## Plasmodium falciparum PF3D7_1005500 (Regulator of nonsense transcripts 1, putative)

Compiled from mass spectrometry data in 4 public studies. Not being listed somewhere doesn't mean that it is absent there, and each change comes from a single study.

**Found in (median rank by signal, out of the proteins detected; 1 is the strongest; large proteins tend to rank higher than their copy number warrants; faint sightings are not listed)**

* gametocytes — #680 of 3300 (2 studies, 660 to 690)
* cultured cells — #1500 of 3800 (2 studies, 1300 to 1700)
* asexual blood stage (Plasmodium falciparum with Homo sapiens) — #2500 of 5900 (1 study)

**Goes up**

* Plasmodium falciparum parasites in cultured human red blood cells, whole cell lysate | GID2 knockout vs wild type | 1.6x (n=5)

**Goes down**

* Plasmodium falciparum gametocytes in cultured human red blood cells | GD1 knockout vs wild type, day 5 | 2.3x (n=5)